## Bicyclo-PGE2

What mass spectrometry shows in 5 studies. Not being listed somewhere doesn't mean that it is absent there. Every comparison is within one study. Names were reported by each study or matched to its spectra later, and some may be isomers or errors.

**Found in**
  blood serum (Mus musculus) — 3 studies
  blood plasma (Homo sapiens) — 1 study
  colon (Rattus norvegicus) — 1 study
  blood plasma (Rattus norvegicus) — 1 study

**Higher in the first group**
  blood plasma of male F344 Pirc rats | EPA-FFA vs control diet | 5.5× (n=7)
  blood plasma of male F344 Pirc rats | low-dose TP-252 vs control diet | 7.7× (n=7)
  blood plasma of male F344 Pirc rats | high-dose TP-252 vs control diet | 11× (n=7)
  blood plasma of male F344 Pirc rats | high-dose TP-252 plus naproxen vs control diet | 10× (n=7)

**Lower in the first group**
  tumor-adjacent normal colon of male F344 Pirc rats | naproxen vs control diet | 5.6× (n=6)
  tumor-adjacent normal colon of male F344 Pirc rats | EPA-FFA vs control diet | 5.9× (n=7)
  tumor-adjacent normal colon of male F344 Pirc rats | high-dose TP-252 vs control diet | 3.4× (n=7)
  tumor-adjacent normal colon of male F344 Pirc rats | high-dose TP-252 plus naproxen vs high-dose TP-252 alone | 4.5× (n=7)
  tumor-adjacent normal colon of male F344 Pirc rats | high-dose TP-252 plus naproxen vs control diet | 17× (n=7)